# Homo sapiens ZDHHC24 Probable palmitoyltransferase ZDHHC24

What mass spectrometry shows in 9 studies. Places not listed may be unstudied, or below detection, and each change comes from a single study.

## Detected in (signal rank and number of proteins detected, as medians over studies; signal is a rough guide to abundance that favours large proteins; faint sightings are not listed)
• sperm; no. 2900 of 6800 (2 studies, 2800 to 3100)
• valve interstitial cells; no. 4500 of 7600 (1 study)

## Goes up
• human induced pluripotent stem cells differentiated into keratinocytes in culture | day 17 of differentiation vs day 0 | quantified only in Day 17 (n=5)

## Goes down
• human HEK293T cells | chronic heat stress 39 °C for 1 day vs 37 °C, wild type | 1.8-fold (n=3)
• human HEK293T cells | chronic heat stress 39 °C for 4 days vs 37 °C, Hsp90α knockout | 1.6-fold (n=3)
• human MCF7 breast cancer cells | long-term estrogen-deprived (LTED) vs parental, both serum-starved and unstimulated | quantified only in parental 0 min (n=3)
• in vitro differentiated human SGBS adipocytes | 10 µM TBBPA vs DMSO (8 days) | 2.4-fold (n=4)
• in vitro differentiated human SGBS adipocytes | 10 µM TBBPS vs DMSO (8 days) | 1.9-fold (n=4)
• in vitro differentiated human SGBS adipocytes | 10 µM TCBPA vs DMSO (8 days) | 2.2-fold (n=4)
• human UM-Chor1 chordoma cells expressing Cas9 | TBXT-inhibiting DARPin D4 vs control DARPin E3_5, both with non-targeting sgRNA | 1.7-fold (n=3)

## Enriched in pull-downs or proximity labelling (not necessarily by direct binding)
• anti-FLAG pull-downs from human HaCaT keratinocytes expressing FLAG-tagged dengue virus envelope protein | wild-type envelope pull-down vs control pull-down | quantified only in HaCaT WT E (n=3)
• anti-FLAG pull-downs from human HaCaT keratinocytes expressing FLAG-tagged dengue virus envelope protein | E273T envelope pull-down vs control pull-down | quantified only in HaCaT E273T (n=3)